# Arabidopsis thaliana SUC4 – Sucrose transport protein SUC4

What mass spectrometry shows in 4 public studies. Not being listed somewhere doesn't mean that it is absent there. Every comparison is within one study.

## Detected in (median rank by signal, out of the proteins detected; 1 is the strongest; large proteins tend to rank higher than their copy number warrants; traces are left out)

* seed	rank 1800 of 7800 (1 study)
* root	rank 3800 of 7800 (2 studies, 3000 to 4600)

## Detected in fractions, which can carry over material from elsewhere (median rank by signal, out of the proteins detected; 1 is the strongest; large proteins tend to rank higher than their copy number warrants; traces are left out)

* seed, polysomes	rank 970 of 5300 (1 study)
* seed, monosomes	rank 1700 of 6300 (1 study)

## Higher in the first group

* seeds of Arabidopsis thaliana accession Cvi-0 vs seeds of Arabidopsis thaliana accession Col-0 | Cvi-0 vs Col-0, imbibed seeds, polysomal fraction | 2.3-fold (n=3)